## arpp19a – cAMP-regulated phosphoprotein 19a in Danio rerio

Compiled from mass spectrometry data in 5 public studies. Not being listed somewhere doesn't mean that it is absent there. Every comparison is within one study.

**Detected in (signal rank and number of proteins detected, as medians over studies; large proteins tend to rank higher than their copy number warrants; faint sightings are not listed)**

eye	#1500 of 2700 (1 study)
endothelial cells	#1300 of 2000 (1 study)
atrium	#2200 of 5300 (1 study)
ventricle	#2200 of 5000 (1 study)
larval trunk	#2500 of 5700 (1 study)
PAC2 cells	#4100 of 6400 (1 study)

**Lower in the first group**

zebrafish PAC2 embryonic cell line cultured cells | day 18 (early stationary phase) vs day 7 (mid-exponential phase) | 1.7-fold (n=3)